TG 22:6_32:2

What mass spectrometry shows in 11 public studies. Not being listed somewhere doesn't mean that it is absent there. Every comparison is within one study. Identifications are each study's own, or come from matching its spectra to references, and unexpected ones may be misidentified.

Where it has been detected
* blood plasma (Homo sapiens) | 3 studies
* liver (Mus musculus) | 2 studies
* blood serum (Homo sapiens) | 1 study
* umbilical cord blood plasma (Homo sapiens) | 1 study
* A549 cells (Homo sapiens) | 1 study
* liver tumor (Mus musculus) | 1 study
* white adipose tissue (Myotis lucifugus) | 1 study

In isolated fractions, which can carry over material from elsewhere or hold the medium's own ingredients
* SH-SY5Y cells, endolysosomes (Homo sapiens) | 1 study

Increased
* doxycycline vs no doxycycline, NRF2 Neh4,5 mutant construct [human A549 lung cancer cells with doxycycline-inducible NRF2 shRNA and rescue construct]: 1.5× (n=4)
* TLR2 ligand (48 h) vs no ligand, both preloaded with acetylated LDL [bone marrow-derived macrophages from male C57BL/6J mice]: 2.2× (n=4)
* TLR3 ligand (48 h) vs no ligand, both preloaded with acetylated LDL [bone marrow-derived macrophages from male C57BL/6J mice]: 6.5× (n=4)
* TLR4 ligand (48 h) vs no ligand, both preloaded with acetylated LDL [bone marrow-derived macrophages from male C57BL/6J mice]: 17× (n=4)
* TLR7 ligand (48 h) vs no ligand, both preloaded with acetylated LDL [bone marrow-derived macrophages from male C57BL/6J mice]: 13× (n=4)
* TLR9 ligand (48 h) vs no ligand, both preloaded with acetylated LDL [bone marrow-derived macrophages from male C57BL/6J mice]: 2.4× (n=4)
* high fat diet vs control diet, both PBS injected [liver of adult male C57BL/6N mice]: 4.4× (n=4)

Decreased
* chronic 10% CCl4 vs olive oil control [liver of adult male mice]: 1.6× (n=6)